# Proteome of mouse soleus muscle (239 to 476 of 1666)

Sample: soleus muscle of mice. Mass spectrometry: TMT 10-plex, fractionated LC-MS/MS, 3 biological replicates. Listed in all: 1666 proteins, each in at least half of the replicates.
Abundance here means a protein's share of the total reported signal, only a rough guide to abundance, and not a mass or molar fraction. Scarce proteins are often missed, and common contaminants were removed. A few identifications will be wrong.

| rank | symbol | protein name | share (%) |
| --- | --- | --- | --- |
| 239 | Adh5 | Alcohol dehydrogenase class-3 | 0.073 |
| 240 | Prx | Periaxin | 0.073 |
| 241 | Cisd1 | CDGSH iron-sulfur domain-containing protein 1 | 0.073 |
| 242 | Ywhaz | 14-3-3 protein zeta/delta | 0.073 |
| 243 | Txn | Thioredoxin | 0.073 |
| 244 | Ampd1 | AMP deaminase 1 | 0.072 |
| 245 | Atp1b1 | Sodium/potassium-transporting ATPase subunit beta-1 | 0.072 |
| 246 | Fhl3 | Four and a half LIM domains protein 3 | 0.072 |
| 247 | Tppp3 | Tubulin polymerization-promoting protein family member 3 | 0.071 |
| 248 | Eef1g | Elongation factor 1-gamma | 0.071 |
| 249 | Cmya5 | Cardiomyopathy-associated protein 5 | 0.07 |
| 250 | Serpinb6 | Serpin B6 | 0.07 |
| 251 | H4c1 | Histone H4 | 0.069 |
| 252 | Ndufs2 | NADH dehydrogenase [ubiquinone] iron-sulfur protein 2, mitochondrial | 0.069 |
| 253 | Rps3 | Small ribosomal subunit protein uS3 | 0.069 |
| 254 | Synpo | Synaptopodin | 0.068 |
| 255 | Uqcrb | Cytochrome b-c1 complex subunit 7 | 0.068 |
| 256 | Prdx2 | Peroxiredoxin-2 | 0.068 |
| 257 | Suclg1 | Succinate--CoA ligase [ADP/GDP-forming] subunit alpha, mitochondrial | 0.068 |
| 258 | Mug1 | Murinoglobulin-1 | 0.068 |
| 259 | Prelp | Prolargin | 0.067 |
| 260 | Kng1 | Kininogen-1 | 0.067 |
| 261 | Calr | Calreticulin | 0.067 |
| 262 | Ncl | Nucleolin | 0.066 |
| 263 | Actb | Actin, cytoplasmic 1 | 0.066 |
| 264 | Prdx5 | Peroxiredoxin-5, mitochondrial | 0.066 |
| 265 | C3 | Complement C3 | 0.066 |
| 266 | Gstp1 | Glutathione S-transferase P 1 | 0.065 |
| 267 | Pdia3 | Protein disulfide-isomerase A3 | 0.064 |
| 268 | Hnrnpa2b1 | Heterogeneous nuclear ribonucleoproteins A2/B1 | 0.064 |
| 269 | Msn | Moesin | 0.063 |
| 270 | H1-2 | Histone H1.2 | 0.063 |
| 271 | Gstm1 | Glutathione S-transferase Mu 1 | 0.063 |
| 272 | Ndufb5 | NADH dehydrogenase [ubiquinone] 1 beta subcomplex subunit 5, mitochondrial | 0.063 |
| 273 | Atp5mg | ATP synthase F(0) complex subunit g, mitochondrial | 0.062 |
| 274 | Cpt2 | Carnitine O-palmitoyltransferase 2, mitochondrial | 0.062 |
| 275 | Jph1 | Junctophilin-1 | 0.062 |
| 276 | Scp2 | Sterol carrier protein 2 | 0.062 |
| 277 | Aldh2 | Aldehyde dehydrogenase, mitochondrial | 0.062 |
| 278 | Ndufb11 | NADH dehydrogenase [ubiquinone] 1 beta subcomplex subunit 11, mitochondrial | 0.061 |
| 279 | Fmod | Fibromodulin | 0.06 |
| 280 | Rps3a | Small ribosomal subunit protein eS1 | 0.06 |
| 281 | Atp5f1d | ATP synthase F(1) complex subunit delta, mitochondrial | 0.06 |
| 282 | Lmnb1 | Lamin-B1 | 0.059 |
| 283 | Idh1 | Isocitrate dehydrogenase [NADP] cytoplasmic | 0.059 |
| 284 | Gyg1 | Glycogenin-1 | 0.058 |
| 285 | Speg | Striated muscle-specific serine/threonine-protein kinase | 0.058 |
| 286 | Slmap | Sarcolemmal membrane-associated protein | 0.057 |
| 287 | Hibch | 3-hydroxyisobutyryl-CoA hydrolase, mitochondrial | 0.057 |
| 288 | Ppp1r12b | Protein phosphatase 1 regulatory subunit 12B | 0.057 |
| 289 | Tln1 | Talin-1 | 0.057 |
| 290 | Tgm2 | Protein-glutamine gamma-glutamyltransferase 2 | 0.057 |
| 291 | Aldh4a1 | Delta-1-pyrroline-5-carboxylate dehydrogenase, mitochondrial | 0.057 |
| 292 | Hspb7 | Heat shock protein beta-7 | 0.057 |
| 293 | Nme2 | Nucleoside diphosphate kinase B | 0.056 |
| 294 | Rdx | Radixin | 0.056 |
| 295 | Ndufs3 | NADH dehydrogenase [ubiquinone] iron-sulfur protein 3, mitochondrial | 0.055 |
| 296 | Serpina3k | Serine protease inhibitor A3K | 0.054 |
| 297 | Lgals1 | Galectin-1 | 0.054 |
| 298 | Ndufb8 | NADH dehydrogenase [ubiquinone] 1 beta subcomplex subunit 8, mitochondrial | 0.054 |
| 299 | Sod1 | Superoxide dismutase [Cu-Zn] | 0.053 |
| 300 | Gbe1 | 1,4-alpha-glucan-branching enzyme | 0.053 |
| 301 | Unc45b | Protein unc-45 homolog B | 0.053 |
| 302 | Nampt | Nicotinamide phosphoribosyltransferase | 0.053 |
| 303 | Cat | Catalase | 0.053 |
| 304 | Tpt1 | Translationally-controlled tumor protein | 0.052 |
| 305 | Atp5f1e | ATP synthase F(1) complex subunit epsilon, mitochondrial | 0.052 |
| 306 | Atp1a1 | Sodium/potassium-transporting ATPase subunit alpha-1 | 0.052 |
| 307 | Dnaja4 | DnaJ homolog subfamily A member 4 | 0.052 |
| 308 | Dbi | Acyl-CoA-binding protein | 0.051 |
| 309 | Cacna2d1 | Voltage-dependent calcium channel subunit alpha-2/delta-1 | 0.051 |
| 310 | Nefm | Neurofilament medium polypeptide | 0.051 |
| 311 | Pacsin3 | Protein kinase C and casein kinase II substrate protein 3 | 0.05 |
| 312 | Ppp1r3a | Protein phosphatase 1 regulatory subunit 3A | 0.05 |
| 313 | Ndufs7 | NADH dehydrogenase [ubiquinone] iron-sulfur protein 7, mitochondrial | 0.05 |
| 314 | Serbp1 | SERPINE1 mRNA-binding protein 1 | 0.05 |
| 315 | Aifm1 | Apoptosis-inducing factor 1, mitochondrial | 0.049 |
| 316 | Cd36 | Platelet glycoprotein 4 | 0.049 |
| 317 | Idh3g | Isocitrate dehydrogenase [NAD] subunit gamma 1, mitochondrial | 0.049 |
| 318 | Xirp1 | Xin actin-binding repeat-containing protein 1 | 0.049 |
| 319 | Cox7a1 | Cytochrome c oxidase subunit 7A1, mitochondrial | 0.049 |
| 320 | Tagln | Transgelin | 0.049 |
| 321 | Slc25a20 | Mitochondrial carnitine/acylcarnitine carrier protein | 0.048 |
| 322 | Tuba4a | Tubulin alpha-4A chain | 0.048 |
| 323 | Ndufb7 | NADH dehydrogenase [ubiquinone] 1 beta subcomplex subunit 7 | 0.048 |
| 324 | Macrod1 | ADP-ribose glycohydrolase MACROD1 | 0.048 |
| 325 | Ndufs6 | NADH dehydrogenase [ubiquinone] iron-sulfur protein 6, mitochondrial | 0.048 |
| 326 | Aspn | Asporin | 0.048 |
| 327 | Eef1a1 | Elongation factor 1-alpha 1 | 0.048 |
| 328 | Cfl1 | Cofilin-1 | 0.046 |
| 329 | Pbxip1 | Pre-B-cell leukemia transcription factor-interacting protein 1 | 0.046 |
| 330 | Nefl | Neurofilament light polypeptide | 0.046 |
| 331 | Tcap | Telethonin | 0.046 |
| 332 | Eci2 | Enoyl-CoA delta isomerase 2 | 0.046 |
| 333 | Synpo2l | Synaptopodin 2-like protein | 0.046 |
| 334 | Hsp90b1 | Endoplasmin | 0.046 |
| 335 | Adk | Adenosine kinase | 0.046 |
| 336 | Ttr | Transthyretin | 0.045 |
| 337 | Uqcrh | Cytochrome b-c1 complex subunit 6, mitochondrial | 0.045 |
| 338 | Fn1 | Fibronectin | 0.045 |
| 339 | Rpl4 | Large ribosomal subunit protein uL4 | 0.044 |
| 340 | Cct8 | T-complex protein 1 subunit theta | 0.044 |
| 341 | Tmod4 | Tropomodulin-4 | 0.044 |
| 342 | Ola1 | Obg-like ATPase 1 | 0.044 |
| 343 | H1-5 | Histone H1.5 | 0.044 |
| 344 | Ehd2 | EH domain-containing protein 2 | 0.043 |
| 345 | Adsl | Adenylosuccinate lyase | 0.043 |
| 346 | Ablim1 | Actin-binding LIM protein 1 | 0.043 |
| 347 | Ppa1 | Inorganic pyrophosphatase | 0.043 |
| 348 | H1-0 | Histone H1.0 | 0.042 |
| 349 | Pdlim3 | PDZ and LIM domain protein 3 | 0.042 |
| 350 | Hnrnpu | Heterogeneous nuclear ribonucleoprotein U | 0.042 |
| 351 | Pdhx | Pyruvate dehydrogenase protein X component, mitochondrial | 0.042 |
| 352 | Rps16 | Small ribosomal subunit protein uS9 | 0.041 |
| 353 | Hmgb1 | High mobility group protein B1 | 0.041 |
| 354 | Rpl5 | Large ribosomal subunit protein uL18 | 0.041 |
| 355 | Xirp2 | Xin actin-binding repeat-containing protein 2 | 0.041 |
| 356 | Cdh13 | Cadherin-13 | 0.041 |
| 357 | Fundc2 | FUN14 domain-containing protein 2 | 0.041 |
| 358 | Letm1 | Mitochondrial proton/calcium exchanger protein | 0.041 |
| 359 | Uqcrq | Cytochrome b-c1 complex subunit 8 | 0.04 |
| 360 | Mylk2 | Myosin light chain kinase 2, skeletal/cardiac muscle | 0.04 |
| 361 | Rnh1 | Ribonuclease inhibitor | 0.04 |
| 362 | Banf1 | Barrier-to-autointegration factor | 0.039 |
| 363 | Rpl6 | Large ribosomal subunit protein eL6 | 0.039 |
| 364 | Cav1 | Caveolin-1 | 0.039 |
| 365 | Prkar2a | cAMP-dependent protein kinase type II-alpha regulatory subunit | 0.039 |
| 366 | Slc25a5 | ADP/ATP translocase 2 | 0.039 |
| 367 | Ndufa5 | NADH dehydrogenase [ubiquinone] 1 alpha subcomplex subunit 5 | 0.039 |
| 368 | Gc | Vitamin D-binding protein | 0.039 |
| 369 | Ndufc2 | NADH dehydrogenase [ubiquinone] 1 subunit C2 | 0.039 |
| 370 | Myoc | Myocilin | 0.039 |
| 371 | Cavin2 | Caveolae-associated protein 2 | 0.039 |
| 372 | Gsn | Gelsolin | 0.039 |
| 373 | Ndufb3 | NADH dehydrogenase [ubiquinone] 1 beta subcomplex subunit 3 | 0.039 |
| 374 | Rhoa | Transforming protein RhoA | 0.039 |
| 375 | Dhrs4 | Dehydrogenase/reductase SDR family member 4 | 0.039 |
| 376 | Rpl13 | Large ribosomal subunit protein eL13 | 0.038 |
| 377 | Rplp2 | Large ribosomal subunit protein P2 | 0.038 |
| 378 | Rpl17 | Large ribosomal subunit protein uL22 | 0.038 |
| 379 | Myh3 | Myosin-3 | 0.038 |
| 380 | Aamdc | Mth938 domain-containing protein | 0.038 |
| 381 | Klhl40 | Kelch-like protein 40 | 0.038 |
| 382 | Nid1 | Nidogen-1 | 0.038 |
| 383 | Rack1 | Small ribosomal subunit protein RACK1 | 0.038 |
| 384 | Taldo1 | Transaldolase | 0.038 |
| 385 | Rps25 | Small ribosomal subunit protein eS25 | 0.038 |
| 386 | Tuba8 | Tubulin alpha-8 chain | 0.038 |
| 387 | Fkbp3 | Peptidyl-prolyl cis-trans isomerase FKBP3 | 0.037 |
| 388 | Comp | Cartilage oligomeric matrix protein | 0.037 |
| 389 | Snta1 | Alpha-1-syntrophin | 0.037 |
| 390 | Ppp2ca | Serine/threonine-protein phosphatase 2A catalytic subunit alpha isoform | 0.037 |
| 391 | Ca2 | Carbonic anhydrase 2 | 0.037 |
| 392 | Jph2 | Junctophilin-2 | 0.036 |
| 393 | Sh3bgr | SH3 domain-binding glutamic acid-rich protein | 0.036 |
| 394 | Mbp | Myelin basic protein | 0.036 |
| 395 | Ndufa13 | NADH dehydrogenase [ubiquinone] 1 alpha subcomplex subunit 13 | 0.036 |
| 396 | Mapt | Microtubule-associated protein tau | 0.036 |
| 397 | Gdi2 | Rab GDP dissociation inhibitor beta | 0.036 |
| 398 | Ddb1 | DNA damage-binding protein 1 | 0.036 |
| 399 | Phkb | Phosphorylase b kinase regulatory subunit beta | 0.036 |
| 400 | Rplp0 | Large ribosomal subunit protein uL10 | 0.035 |
| 401 | Eif5a | Eukaryotic translation initiation factor 5A-1 | 0.035 |
| 402 | Fgg | Fibrinogen gamma chain | 0.035 |
| 403 | Pcmt1 | Protein-L-isoaspartate(D-aspartate) O-methyltransferase | 0.035 |
| 404 | Samm50 | Sorting and assembly machinery component 50 homolog | 0.035 |
| 405 | Ahcy | Adenosylhomocysteinase | 0.035 |
| 406 | Pgm5 | Phosphoglucomutase-like protein 5 | 0.035 |
| 407 | Serpina1e | Alpha-1-antitrypsin 1-5 | 0.035 |
| 408 | Arhgdia | Rho GDP-dissociation inhibitor 1 | 0.035 |
| 409 | Selenbp1 | Methanethiol oxidase | 0.035 |
| 410 | Mup2 | Major urinary protein 2 | 0.034 |
| 411 | Hspb8 | Heat shock protein beta-8 | 0.034 |
| 412 | Lonp1 | Lon protease homolog, mitochondrial | 0.034 |
| 413 | Apoo | MICOS complex subunit Mic26 | 0.034 |
| 414 | Tagln2 | Transgelin-2 | 0.034 |
| 415 | Cse1l | Exportin-2 | 0.033 |
| 416 | Psmd13 | 26S proteasome non-ATPase regulatory subunit 13 | 0.033 |
| 417 | Pkm | Pyruvate kinase PKM | 0.033 |
| 418 | Hsd17b4 | Peroxisomal multifunctional enzyme type 2 | 0.033 |
| 419 | Ndufab1 | Acyl carrier protein, mitochondrial | 0.033 |
| 420 | Vapa | Vesicle-associated membrane protein-associated protein A | 0.033 |
| 421 | Rps11 | Small ribosomal subunit protein uS17 | 0.033 |
| 422 | Anxa11 | Annexin A11 | 0.033 |
| 423 | Coq9 | Ubiquinone biosynthesis protein COQ9, mitochondrial | 0.033 |
| 424 | Fermt2 | Fermitin family homolog 2 | 0.033 |
| 425 | Gstm2 | Glutathione S-transferase Mu 2 | 0.033 |
| 426 | Dnajb4 | DnaJ homolog subfamily B member 4 | 0.033 |
| 427 | Ogn | Mimecan | 0.032 |
| 428 | Rps8 | Small ribosomal subunit protein eS8 | 0.032 |
| 429 | Hspb6 | Heat shock protein beta-6 | 0.032 |
| 430 | Tpm4 | Tropomyosin alpha-4 chain | 0.032 |
| 431 | Hnrnpk | Heterogeneous nuclear ribonucleoprotein K | 0.032 |
| 432 | Ube2l3 | Ubiquitin-conjugating enzyme E2 L3 | 0.032 |
| 433 | Bsg | Basigin | 0.032 |
| 434 | Tcp1 | T-complex protein 1 subunit alpha | 0.032 |
| 435 | Cct7 | T-complex protein 1 subunit eta | 0.032 |
| 436 | Psma3 | Proteasome subunit alpha type-3 | 0.031 |
| 437 | Asph | Aspartyl/asparaginyl beta-hydroxylase | 0.031 |
| 438 | Myl6 | Myosin light polypeptide 6 | 0.031 |
| 439 | Rpl7a | Large ribosomal subunit protein eL8 | 0.031 |
| 440 | Psap | Prosaposin | 0.031 |
| 441 | Aars1 | Alanine--tRNA ligase, cytoplasmic | 0.031 |
| 442 | Dpysl2 | Dihydropyrimidinase-related protein 2 | 0.031 |
| 443 | Anxa4 | Annexin A4 | 0.031 |
| 444 | Pa2g4 | Proliferation-associated protein 2G4 | 0.031 |
| 445 | Capza2 | F-actin-capping protein subunit alpha-2 | 0.03 |
| 446 | Actn4 | Alpha-actinin-4 | 0.03 |
| 447 | Ndufs5 | NADH dehydrogenase [ubiquinone] iron-sulfur protein 5 | 0.03 |
| 448 | Rps19 | Small ribosomal subunit protein eS19 | 0.03 |
| 449 | Rps2 | Small ribosomal subunit protein uS5 | 0.03 |
| 450 | Ndufa12 | NADH dehydrogenase [ubiquinone] 1 alpha subcomplex subunit 12 | 0.03 |
| 451 | Spr | Sepiapterin reductase | 0.029 |
| 452 | H2ac8 | Histone H2A type 1-E | 0.029 |
| 453 | Tgfbi | Transforming growth factor-beta-induced protein ig-h3 | 0.029 |
| 454 | Dnm1l | Dynamin-1-like protein | 0.029 |
| 455 | Serpina1a | Alpha-1-antitrypsin 1-1 | 0.029 |
| 456 | Fgb | Fibrinogen beta chain | 0.029 |
| 457 | Ndufb9 | NADH dehydrogenase [ubiquinone] 1 beta subcomplex subunit 9 | 0.029 |
| 458 | Tubb4b | Tubulin beta-4B chain | 0.029 |
| 459 | Usp5 | Ubiquitin carboxyl-terminal hydrolase 5 | 0.029 |
| 460 | Gpd1l | Glycerol-3-phosphate dehydrogenase 1-like protein | 0.029 |
| 461 | Epb41l2 | Band 4.1-like protein 2 | 0.029 |
| 462 | Rps9 | Small ribosomal subunit protein uS4 | 0.029 |
| 463 | St13 | Hsc70-interacting protein | 0.029 |
| 464 | Rps12 | Small ribosomal subunit protein eS12 | 0.029 |
| 465 | Psma4 | Proteasome subunit alpha type-4 | 0.029 |
| 466 | Ndufv3 | NADH dehydrogenase [ubiquinone] flavoprotein 3, mitochondrial | 0.028 |
| 467 | Cox7c | Cytochrome c oxidase subunit 7C, mitochondrial | 0.028 |
| 468 | Sypl2 | Synaptophysin-like protein 2 | 0.028 |
| 469 | Hsdl2 | Hydroxysteroid dehydrogenase-like protein 2 | 0.028 |
| 470 | Dag1 | Dystroglycan 1 | 0.028 |
| 471 | Rps4x | Small ribosomal subunit protein eS4 | 0.028 |
| 472 | Ephx2 | Bifunctional epoxide hydrolase 2 | 0.028 |
| 473 | C1qbp | Complement component 1 Q subcomponent-binding protein, mitochondrial | 0.028 |
| 474 | Bcap31 | B-cell receptor-associated protein 31 | 0.028 |
| 475 | Apool | MICOS complex subunit Mic27 | 0.028 |
| 476 | Glo1 | Lactoylglutathione lyase | 0.028 |